== HUWE1 HECT, UBA and WWE domain containing 1, E3 ubiquitin protein ligase, Equus caballus ==

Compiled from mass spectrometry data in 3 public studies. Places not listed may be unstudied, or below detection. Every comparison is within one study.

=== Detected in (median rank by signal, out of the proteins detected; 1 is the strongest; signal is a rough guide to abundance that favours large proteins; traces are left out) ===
• right atrium | rank 740 of 4800 (1 study)
• right ventricle | rank 810 of 4600 (1 study)
• left ventricle | rank 810 of 4500 (1 study)
• left atrium | rank 840 of 4500 (1 study)
• endometrium | rank 960 of 2000 (1 study)
• articular cartilage | rank 1700 of 3000 (1 study)